== Pleurotus ostreatus PLEOSDRAFT_159574 – Protein kinase domain-containing protein ==

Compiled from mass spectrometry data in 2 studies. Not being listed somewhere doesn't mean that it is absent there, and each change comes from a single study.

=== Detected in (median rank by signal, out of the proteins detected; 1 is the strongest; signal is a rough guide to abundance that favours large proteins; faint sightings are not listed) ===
* cultured cells — #1400 of 3500 (2 studies, 730 to 2000)

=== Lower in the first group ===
* xylose only vs glucose only as carbon source, in Pleurotus ostreatus mycelium grown in submerged culture: 2× (n=2)
* 30% glucose/70% xylose vs glucose only as carbon source, in Pleurotus ostreatus mycelium grown in submerged culture: 1.7× (n=2)